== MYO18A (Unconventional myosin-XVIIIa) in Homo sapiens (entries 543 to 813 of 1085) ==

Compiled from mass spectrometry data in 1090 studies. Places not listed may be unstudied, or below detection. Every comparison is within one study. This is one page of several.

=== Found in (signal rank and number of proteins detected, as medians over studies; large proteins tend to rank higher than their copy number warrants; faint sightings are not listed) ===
SET-2 cells [rank 2600 of 5900 (1 study)]
SNU-387 cells [rank 2700 of 6300 (2 studies, 1800 to 3500)]
pancreatic islets [rank 2300 of 4700 (3 studies, 700 to 2500)]
H1299 cells [rank 2900 of 7500 (2 studies, 1900 to 4000)]
chronic lymphocytic leukemia cells [rank 2100 of 3800 (3 studies, 910 to 2400)]
SH-SY5Y cells [rank 3000 of 7500 (11 studies, middle half 2000 to 3500)]
Caki-2 cells [rank 2000 of 3300 (1 study)]
LUHMES cells [rank 2400 of 4700 (2 studies, 1800 to 3000)]
carotid atherosclerotic plaque [rank 2300 of 4400 (1 study)]
IGROV1 cells [rank 2500 of 5200 (1 study)]
KURAMOCHI cells [rank 2500 of 5100 (1 study)]
muscle-tendon tissue [rank 1900 of 3000 (1 study)]
induced hepatocytes [rank 2700 of 5900 (1 study)]
ABC-1 cells [rank 2100 of 3300 (1 study)]
ACHN cells [rank 2100 of 3400 (1 study)]
skeletal muscle myotubes [rank 2100 of 3600 (1 study)]
HGEK-16 gingival keratinocytes [rank 2000 of 3100 (1 study)]
iPSC-derived midbrain dopaminergic neurons [rank 3000 of 6800 (2 studies, 2500 to 3500)]
SK-HEP-1 cells [rank 2200 of 3600 (1 study)]
thyroid gland [rank 2300 of 4100 (2 studies, 2200 to 2500)]
NCI-H2030 cells [rank 2900 of 6500 (2 studies, 1900 to 3900)]
MUTZ-3 cells [rank 2400 of 4200 (1 study)]
H4 cells [rank 2600 of 5100 (1 study)]
lung tumor [rank 2500 of 4700 (3 studies, 2300 to 2800)]
PC-3 cells [rank 3100 of 7200 (6 studies, 1400 to 4700)]
BLM cells [rank 3300 of 7700 (1 study)]
OMM2.5 cells [rank 2200 of 3400 (1 study)]
frontal lobe [rank 2000 of 3000 (1 study)]
myotubes [rank 2300 of 3700 (2 studies, 1400 to 3100)]
urothelial tumor cells [rank 2300 of 3700 (1 study)]
Ewing sarcoma xenograft tumors (Homo sapiens with Mus musculus) [rank 2800 of 5600 (1 study)]
brainstem organoids [rank 2100 of 3000 (1 study)]
neural progenitor cells [rank 3200 of 7300 (3 studies, 1900 to 3300)]
lymphoma cell lines [rank 3700 of 9100 (1 study)]
trophectoderm stem cells [rank 2100 of 3000 (1 study)]
LNCaP cells [rank 3100 of 6400 (4 studies, 2600 to 3800)]
myoblasts (Homo sapiens with Zika virus) [rank 2200 of 3300 (1 study)]
HGEK-16 gingival keratinocytes (Homo sapiens with Aggregatibacter aphrophilus with Aggregatibacter actinomycetemcomitans) [rank 2200 of 3300 (1 study)]
trophectoderm-like cells [rank 3600 of 8600 (1 study)]
JHOC-5 cells [rank 3300 of 6900 (2 studies, 3000 to 3500)]
colon cancer cells [rank 3100 of 6100 (1 study)]
jejunal mucosa [rank 3200 of 6400 (1 study)]
HGEK-16 gingival keratinocytes (Homo sapiens with Aggregatibacter aphrophilus) [rank 2300 of 3300 (1 study)]
T2 cells [rank 2700 of 4700 (1 study)]
umbilical vein endothelial cells [rank 3000 of 5900 (2 studies, 2700 to 3400)]
teratoma [rank 2300 of 3400 (1 study)]
HGEK-16 gingival keratinocytes (Homo sapiens with Aggregatibacter actinomycetemcomitans) [rank 2300 of 3300 (1 study)]
LGG275 astrocytoma cells [rank 2900 of 5300 (1 study)]
Caki-1 cells [rank 2300 of 3400 (1 study)]
AC16 cells (Homo sapiens with Severe acute respiratory syndrome coronavirus 2) [rank 2600 of 4400 (1 study)]
myoblasts [rank 2300 of 3400 (1 study)]
H9 embryonic stem cells [rank 2700 of 4600 (1 study)]
MelJuSo cells [rank 2900 of 5000 (2 studies, 1800 to 4000)]
ERα-CALUX cells [rank 2800 of 4700 (1 study)]
bladder cancer cell lines [rank 2800 of 4900 (1 study)]
nasal epithelium ALI culture (Homo sapiens with Severe acute respiratory syndrome coronavirus 2) [rank 2700 of 4300 (1 study)]
SK-MEL-147 cells [rank 3600 of 8000 (1 study)]
stem cell-derived islets [rank 2800 of 4700 (1 study)]
differentiated neural progenitor cells [rank 3200 of 5900 (1 study)]
neural stem cells [rank 3800 of 8400 (2 studies, 2600 to 4900)]
urinary bladder [rank 2800 of 4600 (1 study)]
jejunal enteroids [rank 3400 of 6700 (1 study)]
HEK293T cells [rank 3400 of 6700 (22 studies, middle half 2500 to 4000)]
HEK293T cells (Homo sapiens with Severe acute respiratory syndrome coronavirus 2) [rank 3100 of 5200 (1 study)]
nasal epithelium ALI culture [rank 2800 of 4300 (1 study)]
MFM223 and MDA-MB-231 cells [rank 3500 of 6900 (1 study)]
occipital artery [rank 2800 of 4200 (1 study)]
Merkel cell carcinoma xenograft tumor (Homo sapiens with Mus musculus) [rank 4400 of 11000 (1 study)]
Panc-1 cells [rank 3500 of 6600 (5 studies, 970 to 5200)]
OVSAHO cells [rank 3000 of 5000 (1 study)]
prostate cancer cells [rank 4200 of 9600 (1 study)]
kidney organoids [rank 2800 of 4200 (1 study)]
NIH:OVCAR-3 cells [rank 3100 of 4900 (1 study)]
LM3 cells [rank 3200 of 5300 (1 study)]
OV231 cells [rank 3700 of 7200 (1 study)]
cardiac endothelial cells [rank 4100 of 8400 (1 study)]
HUVEC [rank 4200 of 8900 (2 studies, 4000 to 4400)]
A673 cells [rank 3400 of 5900 (2 studies, 2700 to 4100)]
germinal vesicle oocytes [rank 3500 of 6000 (1 study)]
HAP1 cells [rank 3800 of 7200 (8 studies, middle half 3200 to 4500)]
brain microvascular endothelial cells [rank 3300 of 5100 (2 studies, 3100 to 3400)]
mammary xenograft tumor (Homo sapiens with Mus musculus) [rank 4100 of 8100 (1 study)]
cholangiocytes [rank 4000 of 7500 (1 study)]
MEG-01 cells [rank 4000 of 7300 (2 studies, 3300 to 4700)]
lung endothelial cells [rank 4400 of 8500 (1 study)]
dermal lymphatic endothelial cells [rank 3200 of 4600 (1 study)]
sperm [rank 3900 of 6800 (2 studies, 2500 to 5400)]
SK-N-BE(2) cells [rank 3600 of 5700 (2 studies, 2600 to 4600)]
liver endothelial cells [rank 4400 of 8400 (1 study)]
QBI-293 cells [rank 4000 of 7000 (1 study)]
CaOV3 cells [rank 3500 of 5000 (1 study)]
LPS141 cells [rank 4500 of 8200 (1 study)]
Flp-In 293 cells [rank 4300 of 7700 (1 study)]
AGS cells [rank 3600 of 5300 (3 studies, 710 to 4200)]
IMR-90 cells [rank 4300 of 7500 (1 study)]
blood outgrowth endothelial cells [rank 4600 of 8300 (1 study)]
kidney endothelial cells [rank 4700 of 8500 (1 study)]
aortic endothelial cells [rank 4800 of 8600 (1 study)]
brain endothelial cells [rank 4900 of 8500 (1 study)]

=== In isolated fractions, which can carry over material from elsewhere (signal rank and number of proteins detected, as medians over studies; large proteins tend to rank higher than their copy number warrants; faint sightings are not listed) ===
iPSC-derived cortical neurons, insoluble fraction [rank 110 of 3200 (1 study)]
Huh7 cells, cytoplasm [rank 150 of 5700 (1 study)]
cerebral cortex, synaptoneurosomes [rank 140 of 5400 (1 study)]
angular gyrus, sarkosyl-insoluble fraction [rank 180 of 7500 (1 study)]
HEK293T cells, REEP5-positive ER membrane vesicles [rank 140 of 3700 (1 study)]
Jurkat cells, extracellular vesicles [rank 160 of 4600 (1 study)]
Huh7 cells, nucleus [rank 160 of 4200 (1 study)]
HEK293T cells, SEC61b-positive ER membrane vesicles [rank 110 of 1700 (1 study)]
RPE1 cells, chromatin [rank 220 of 4600 (1 study)]
spinal cord, synaptoneurosomes [rank 320 of 5500 (1 study)]
SUP-B15 cells, cell surface [rank 220 of 2300 (1 study)]
keratinocytes, integrin adhesion complexes [rank 190 of 1500 (1 study)]
REH cells, cell surface [rank 240 of 2300 (1 study)]
K562 cells, lysosomal insoluble fraction [rank 310 of 3600 (1 study)]
fibroblasts, cytosol (Homo sapiens with Murine respirovirus) [rank 400 of 5900 (1 study)]
BEL-1 cells, cell surface [rank 250 of 2300 (1 study)]
fibroblasts, cytosol [rank 430 of 6100 (1 study)]
KOPN-8 cells, cell surface [rank 280 of 2100 (1 study)]
K562 cells, lysosomes [rank 380 of 3700 (1 study)]
fibroblasts, organelles (Homo sapiens with Murine respirovirus) [rank 530 of 6700 (1 study)]
RS4;11 cells, cell surface [rank 340 of 2600 (1 study)]
fibroblasts, nucleus [rank 560 of 6600 (1 study)]
fibroblasts, organelles [rank 580 of 6700 (1 study)]
cerebral cortex, microvessels [rank 600 of 6100 (1 study)]
fibroblasts, nucleus (Homo sapiens with Murine respirovirus) [rank 650 of 6600 (1 study)]
MOLM-14 cells, extracellular vesicles [rank 420 of 2800 (1 study)]
liver, RIPA-insoluble fraction [rank 320 of 1600 (1 study)]
SK-BR-3 cells, membranes [rank 400 of 2500 (1 study)]
liver, low-speed pellet [rank 500 of 3600 (1 study)]
HT-29 cells, extracellular vesicles [rank 410 of 2300 (1 study)]
fetal cortex cerebroids, insoluble extracellular matrix fraction [rank 440 of 2500 (1 study)]
brain, sarkosyl-insoluble fraction [rank 440 of 2500 (1 study)]
angular gyrus, Sarkosyl-soluble fraction [rank 570 of 4000 (1 study)]
COLO 205 cells, extracellular vesicles [rank 410 of 2100 (1 study)]
HBEC34-KT cells, culture medium [rank 670 of 5000 (1 study)]
neutrophils, cytosol [rank 380 of 1500 (1 study)]
SEM cells, cell surface [rank 480 of 2400 (1 study)]
MM.1S cells, cell surface [rank 540 of 2900 (1 study)]
HEK293T cells, microsomes [rank 800 of 6400 (1 study)]
BLaER1 cells, chromatin [rank 710 of 4800 (1 study)]
KE-37 cells, centrosomes [rank 570 of 3000 (1 study)]
ARH-77 cells, cell surface [rank 520 of 2500 (1 study)]
Caco-2 cells, membranes [rank 530 of 2600 (1 study)]
TOM-1 cells, cell surface [rank 500 of 2300 (1 study)]
SW480 cells, extracellular vesicles [rank 480 of 2000 (1 study)]
BV-173 cells, cell surface [rank 570 of 2500 (1 study)]
brain white matter, myelin [rank 840 of 4600 (1 study)]
MDA-MB-231 cells, sheddome supernatant [rank 580 of 2100 (1 study)]
AMO-1 cells, cell surface [rank 710 of 3000 (2 studies, 660 to 760)]
HIPEC cells, extracellular vesicles (Homo sapiens with Human betaherpesvirus 5) [rank 620 of 2300 (1 study)]
PNT2 cells, membranes [rank 730 of 3000 (1 study)]
A549 cells, early endosomes (Homo sapiens with Influenza A virus) [rank 1200 of 7400 (1 study)]
retina, RIPA buffer extract [rank 980 of 4600 (1 study)]
MIA PaCa-2 cells, culture medium [rank 750 of 2600 (1 study)]
iPSC-derived cardiac fibroblast matrix, decellularized extracellular matrix [rank 1200 of 5700 (1 study)]
EBV B lymphoblastoid cells, cell surface [rank 810 of 2700 (1 study)]
SU-DHL-5 cells, chromatin [rank 910 of 3400 (1 study)]
RPMI 8226 cells, cell surface [rank 940 of 3400 (1 study)]
K562 cells, NP-40-soluble fraction [rank 1200 of 5400 (1 study)]
white matter, extracellular vesicles [rank 1000 of 3500 (1 study)]
engineered vascular tissue, ECM-enriched extract (guanidine) [rank 1600 of 7800 (1 study)]
foreskin fibroblasts, nucleus [rank 1200 of 4500 (1 study)]
metastatic melanoma tissue, extracellular vesicles [rank 1400 of 6000 (1 study)]
glioblastoma cells, mitochondria-associated membranes [rank 1600 of 7500 (1 study)]
HEK293 cells, chromatin [rank 1300 of 4500 (1 study)]
MDA-MB-231 cells, nucleus [rank 1300 of 4600 (1 study)]
IMR-90 cells, insoluble fraction [rank 2100 of 7300 (1 study)]

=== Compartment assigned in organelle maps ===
lysosome (UniProt gives Golgi and cytoplasm) [MRC-5 cells, fibroblasts]

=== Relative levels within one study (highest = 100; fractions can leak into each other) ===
SK-BR-3 cells 100, HCC1937 cells 90, HCC1954 cells 83, HCC1187 cells 75, down to LCC2 cells 39
HCC1419 cells 100, HCC38 cells 35, BT-20 cells 34, SUM149PT cells 28, down to MCF7 cells 24
HCC1937 cells 100, SUM185PE cells 90, MDA-MB-453 cells 55, MDA-MB-468 cells 53, down to BT-549 cells 34
hepatocytes 100, Kupffer cells 46, hepatic stellate cells 17, liver sinusoidal endothelial cells 10
HT-29 cells 100, induced pluripotent stem cells 29, RKO cells 15
REH cells cell surface 100, SUP-B15 cells cell surface 95, BEL-1 cells cell surface 74, KOPN-8 cells cell surface 67, down to EBV B lymphoblastoid cells cell surface 17
ME-1 cells 100, Kasumi-1 cells 84, RS4;11 cells 81, THP-1 cells 73, down to HEL92.1.7 cells 1
SK-MEL-1 cells 100, G-361 cells 72, SK-MEL-3 cells 65, A375 cells 63, down to SH-4 cells 46
SUP-B15 cells 100, MHH-CALL-4 cells 95, COG-LL-355h cells 91, COG-LL-394h cells 65, down to KARPAS-45 cells 17
Kasumi-2 cells 100, KOPN-8 cells 99, COG-LL-355h cells 88, SEM cells 81, down to KARPAS-45 cells 16
TT cells 100, KYSE-270 cells 81, COR-L24 cells 71, SU.86.86 cells 47
foreskin fibroblasts 100, 2102Ep cells 46, embryonic stem cells 19
NUGC cells 100, MKN cells 51, HFE cells 41
fractions of trophectoderm stem cells: nanovesicles 100, extracellular vesicles 16, whole 14
Jurkat cells 100, CAL-33 cells 62, HEK293T cells 16, SK-N-AS cells 10
stromal vascular fraction 100, white adipose tissue 35
RPE1 cells 100, U2OS cells 44, HCT116 cells 36, HEK293T cells 17
Huh7 cells 100, HuH-1 cells 88, Hep3B cells 87, HepG2 cells 64, down to HLE cells 36
Jurkat cells 100, NCI-H1975 cells 82, A431 cells 79, K562 cells 64, down to LPS141 cells 20
AsPC-1 cells 100, SW1990 cells 96, MIA PaCa-2 cells 75, HPAC cells 34, down to PANC-1 cells 18
Jurkat cells 100, GAMG cells 64, K562 cells 44, A549 cells 25, down to RKO cells 6
Huh7 cells 100, HuH-1 cells 88, Hep3B cells 87, HepG2 cells 63, down to HLE cells 36
GIN8 cells membranes 100, GIN28 cells membranes 35, GIN31 cells membranes 31
SK-OV-3 cells 100, KURAMOCHI cells 29, IGROV1 cells 28, OVSAHO cells 20, down to ES-2 cells 10
fractions of neural stem cells: nucleus 100, cytosol 36, whole 32
K562 cells 100, NOMO-1 cells 71, MOLM-16 cells 18
fractions of HEK293T cells: REEP5-positive ER membrane vesicles 100, microsomes 14, whole 7
fractions of HEK293T cells: SEC61b-positive ER membrane vesicles 100, microsomes 19, whole 8

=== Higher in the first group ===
human 1BR3-hTERT immortalized fibroblasts; 6 Gy irradiation (48 h) vs untreated, in PBRM1 knockout cells: 1.4x (n=2)
human acute myeloid leukaemia cells; TGS1 knockdown vs control shRNA: 1.6x (n=3)
human cerebral organoids derived from stem cells; day 43 vs day 0 of differentiation: 1.3x (n=4)
human cerebral organoids derived from stem cells; day 70 vs day 0 of differentiation: 1.5x (n=4)
human cerebral organoids derived from stem cells; day 120 vs day 0 of differentiation: 1.5x (n=4)
differentiated epithelial cells of human colon organoids grown in vitro vs stem cells of human colon organoids grown in vitro; differentiated cells vs stem cells: 1.8x (n=3)
cortical neurons differentiated from human induced pluripotent stem cells vs neural progenitor cells differentiated from human induced pluripotent stem cells; neurons vs neural progenitor cells: 2.8x (n=6)
10-week cortical organoids differentiated from human induced pluripotent stem cells vs human induced pluripotent stem cells (UCLiOO017-A-1 line); cortical organoids (IDMA medium) vs undifferentiated iPSCs: 4.3x (n=3)
10-week cortical organoids differentiated from human induced pluripotent stem cells vs human induced pluripotent stem cells (UCLiOO017-A-1 line); cortical organoids (BrainPhys medium) vs undifferentiated iPSCs: 3.4x (n=3)
cultured human cells; FBL knockdown vs scrambled control, 48 h: 1.3x (n=3)
cultured human cells; FBL knockdown vs scrambled control, 96 h: 1.3x (n=3)
cultured human cells; STM METTL3 inhibitor vs DMSO: 1.3x (n=4)
normal human dermal fibroblasts cultured in vitro; conversion into adipocyte-like cells vs non-converted fibroblasts: 2.3x (n=6)
human neural stem cells differentiated in culture for 14 days vs human neural stem cells in culture; 14 days of differentiation (PBS) vs undifferentiated: 2.6x (n=3)
human neocortex-derived neuroepithelial stem cell cultures; 90 days of differentiation vs undifferentiated stem cells: 1.8x (n=3)
human GSC456 glioblastoma stem cells; YRDC knockdown vs control knockdown, both in high threonine medium: 1.4x (n=4)
human HEK293 cells; ATP5F1B knockout vs wild type: 1.7x (n=3)
human HEK293 cells; SDHA knockout vs control: 1.6x (n=3)
human HEK293T cells; chronic heat stress 39 °C for 4 days vs 37 °C, Hsp90β knockout: 1.6x (n=3)
human induced pluripotent stem cells undergoing hepatogenic differentiation; day 12 of HC3X differentiation vs day 0 undifferentiated: 1.7x (n=4)
3D spheroids of primary human hepatocytes; serum-free substitute vs fetal bovine serum at seeding, 2 weeks culture: 1.7x (n=4)
human HT-29 colorectal adenocarcinoma cells; 25 µM mitragynine (24 h) vs DMSO vehicle: 1.6x (n=5)
human imBMEP-A immortalized bone marrow erythroid progenitor cells; day 7 vs day 0 of differentiation: 3.1x (n=8)
NP-40-soluble fraction of human IMR90 lung fibroblasts; replicative senescent vs proliferative: 2.2x (n=4)
NP-40-soluble fraction of human IMR90 lung fibroblasts; replicative senescent vs proliferative, both ATP-supplemented: 1.6x (n=4)
total lysate of human IMR90 lung fibroblasts; replicative senescent vs proliferative: 1.6x (n=4)
human IMR90 lung fibroblasts; replicative senescence vs proliferative cells: 1.5x (n=4)
human IMR90 lung fibroblasts; replicative senescence vs proliferative: 1.5x (n=4)
human IMR90 lung fibroblasts; replicative senescence vs proliferative, both treated with 8 uM Bortezomib for 4 h: 1.5x (n=4)
human hiPSC-derived Ngn2-induced neurons vs human hiPSCs; Ngn2-induced neurons (18 days) vs hiPSCs: 4.2x (n=2)
H9 human embryonic stem cells differentiating into induced neurons by NGN2 induction; day 1 vs day 0 of neuronal differentiation: 3.9x (n=2)
H9 human embryonic stem cells differentiating into induced neurons by NGN2 induction; day 2 vs day 0 of neuronal differentiation: 9.3x (n=2)
H9 human embryonic stem cells differentiating into induced neurons by NGN2 induction; day 4 vs day 0 of neuronal differentiation: 9.9x (n=2)
H9 human embryonic stem cells differentiating into induced neurons by NGN2 induction; day 6 vs day 0 of neuronal differentiation: 9.8x (n=2); this study has 3 more such comparisons
human iPSC-derived NGN2-induced glial-free excitatory neurons (igNeurons) differentiated from iPSCs; 9 days of differentiation vs undifferentiated iPSCs: 10x (n=3)
human iPSC-derived NGN2-induced glial-free excitatory neurons (igNeurons) differentiated from iPSCs; day 40 neurons vs undifferentiated iPSCs: 8.8x (n=3)
human iPSC-derived cells carrying doxycycline-inducible NGN2, cultured feeder-free; day 7 of neuronal induction vs undifferentiated iPSCs: 4.6x (n=3)
human iPSC-derived cells carrying doxycycline-inducible NGN2, cultured feeder-free; day 14 of neuronal induction vs undifferentiated iPSCs: 4x (n=3)
human iPSC-derived cardiomyocytes; day 60 vs day 5 of maturation, wild type: 12x (n=3)
human iPSC-derived cardiomyocytes; day 60 vs day 5 of maturation, cTnC D65A mutant: 20x (n=3)
human KOLF2.1J iPSCs differentiated into neurons in culture; day 3 of neuronal differentiation vs undifferentiated iPSCs: 4.5x (n=5)
human KOLF2.1J iPSCs differentiated into neurons in culture; day 7 of neuronal differentiation vs undifferentiated iPSCs: 5.4x (n=5)
human KOLF2.1J iPSCs differentiated into neurons in culture; day 10 of neuronal differentiation vs undifferentiated iPSCs: 4.9x (n=5)
human KOLF2.1J iPSCs differentiated into neurons in culture; day 14 of neuronal differentiation vs undifferentiated iPSCs: 5x (n=5); this study has 2 more such comparisons
human NGN3-inducible iPSC-derived neurons (NGN3m line) differentiated in culture; day 1 vs day 0 of doxycycline-induced NGN3 differentiation: 2.2x (n=3)
human NGN3-inducible iPSC-derived neurons (NGN3m line) differentiated in culture; day 3 vs day 0 of doxycycline-induced NGN3 differentiation: 4.5x (n=3)
human NGN3-inducible iPSC-derived neurons (NGN3m line) differentiated in culture; day 5 vs day 0 of doxycycline-induced NGN3 differentiation: 7.2x (n=3)
human NGN3-inducible iPSC-derived neurons (NGN3m line) differentiated in culture; day 5 vs day 3 of doxycycline-induced NGN3 differentiation: 1.6x (n=3)
human Ff-I01 iPSCs differentiated into hepatocyte-like cells in 2D culture; day 9 of differentiation vs day 0 iPSCs: 1.3x (n=3)
human Ff-I01 iPSCs differentiated into hepatocyte-like cells in 2D culture; day 11 of differentiation vs day 0 iPSCs: 1.7x (n=3)
human Ff-I01 iPSCs differentiated into hepatocyte-like cells in 2D culture; day 13 of differentiation vs day 0 iPSCs: 2x (n=3)
human Ff-I01 iPSCs differentiated into hepatocyte-like cells in 2D culture; day 17 of differentiation vs day 0 iPSCs: 3.6x (n=2)
human Ff-I01 iPSCs differentiated into hepatocyte-like cells in 2D culture; day 21 of differentiation vs day 0 iPSCs: 3.6x (n=3)
human jejunal enteroids derived from adult stem cells; basal-out suspension culture vs Matrigel culture, both in differentiation medium for 6 days: 2.4x (n=4)
human jejunal enteroids derived from adult stem cells; apical-out suspension culture vs Matrigel culture, both in differentiation medium for 6 days: 3x (n=4)
human K562 cells; HSP90beta knockout vs empty vector: 1.9x (n=5)
immortalized human KM155C25 skeletal muscle satellite cells; differentiation day 2 (48 h) vs proliferating myoblasts (day -1): 1.3x (n=3)
immortalized human KM155C25 skeletal muscle satellite cells; differentiation day 3 (72 h) vs proliferating myoblasts (day -1): 1.7x (n=3)
immortalized human KM155C25 skeletal muscle satellite cells; differentiation day 4 (96 h) vs proliferating myoblasts (day -1): 2.2x (n=3)
human LNCaP cells grown in charcoal-stripped serum medium; 10 nM R1881 vs ethanol vehicle: 1.9x (n=3)
human LUHMES cells differentiated towards neurons in culture; day 15 of differentiation vs day 0, wild type: 2.9x (n=3)
human MCF-7 breast cancer cells; FGF4 (24 h) vs control: 1.5x (n=3)
human MCF7 breast cancer cells; STARD7 shRNA knockdown vs control shRNA: 1.6x (n=3)
human MDA-MB-231 breast cancer cells; palbociclib (7 days) vs DMSO, in serum-containing medium: 1.9x (n=2)
human MDA-MB-231 breast cancer cells; palbociclib (7 days) vs DMSO, serum-free medium for the last 24 h: 1.4x (n=3)
human MO3.13 oligodendroglial cell line; PMA (96 h) vs untreated: 1.8x (n=3)
CD14+ monocytes purified from human peripheral blood and cultured 4 h in RPMI with 5% FCS; LPS (100 ng/ml, 4 h) vs unstimulated: 2.1x (n=5)
primary human myotubes differentiated in culture from skeletal muscle myoblasts in serum-free medium; day 10 vs day 1 of differentiation, without IGF1: 2.1x (n=4)
primary human myotubes differentiated in culture from skeletal muscle myoblasts in serum-free medium; day 10 vs day 1 of differentiation, with IGF1: 2.7x (n=4)
human OCI-Ly8 diffuse large B cell lymphoma cells; DOT1L inhibitor plus EZH2 inhibitor vs DMSO: 1.6x (n=4)
human OE33 oesophageal adenocarcinoma cells; radioresistant OE33R vs parental radiosensitive OE33P: 1.6x (n=4)
human high-grade serous ovarian cancer cells; MEK inhibitor (72 h) vs DMSO: 1.6x (n=3)
pancreatic cells differentiated in vitro from human embryonic stem cell line HUES8; day 59 duct-like organoids vs day 13 pancreatic progenitors: 1.5x (n=3)
human PaTu-8902 pancreatic cancer cells; 500 nM brequinar (7 days) vs DMSO: 1.3x (n=3)
human ReNcell neural stem cells differentiated into neurons; day 3 vs day 0 of neuronal induction, 2D culture: 1.3x (n=2)
human RPE1 cells arrested in G1 with palbociclib; palbociclib alone (enlarged) vs palbociclib plus Torin1 for 6 days: 1.5x (n=3)